== KIFBP, KIF-binding protein, Sus scrofa ==

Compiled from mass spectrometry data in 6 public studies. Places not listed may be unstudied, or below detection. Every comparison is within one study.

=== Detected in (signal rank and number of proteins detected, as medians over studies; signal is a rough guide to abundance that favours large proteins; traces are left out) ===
• anterior pituitary cells	rank 2000 of 6400 (1 study)
• kidney	rank 1600 of 3300 (1 study)
• caudate nucleus	rank 2200 of 5100 (1 study)
• cerebral cortex	rank 2400 of 4600 (1 study)
• endometrium	rank 2900 of 5100 (1 study)
• pancreatic ductal organoids	rank 4100 of 8300 (1 study)
• pancreas	rank 3700 of 6000 (1 study)